Saccharomyces cerevisiae AIM32 Altered inheritance of mitochondria protein 32

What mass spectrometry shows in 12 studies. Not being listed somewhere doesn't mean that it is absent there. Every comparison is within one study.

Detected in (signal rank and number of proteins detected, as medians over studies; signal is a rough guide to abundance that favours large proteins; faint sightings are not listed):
- cultured cells  no. 1900 of 3900 (7 studies, 1100 to 2500)

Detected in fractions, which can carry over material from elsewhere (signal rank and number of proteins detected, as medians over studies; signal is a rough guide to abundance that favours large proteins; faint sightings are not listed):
- cultured cells, mitochondria  no. 810 of 2800 (1 study)

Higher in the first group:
- two-compartment scale-down system with glucose gradients vs single well-mixed chemostat — glucose-limited chemostat cultures of Saccharomyces cerevisiae CEN.PK113-7D — 1.6× (n=18)

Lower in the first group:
- 2 h recovery vs YPE growth, wild type — Saccharomyces cerevisiae cells — 2.3× (n=3)

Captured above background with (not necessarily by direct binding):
- His-Hsp90-Bpa pull-down vs untagged strain pull-down — cobalt-affinity pull-downs from UV-irradiated Saccharomyces cerevisiae W303 cells — 3.4× (n=3)
- DestniID-Odc1 proximity labeling vs empty-vector control — streptavidin pull-downs of desthiobiotin-labeled proteins from Saccharomyces cerevisiae cells — 2.7× (n=3)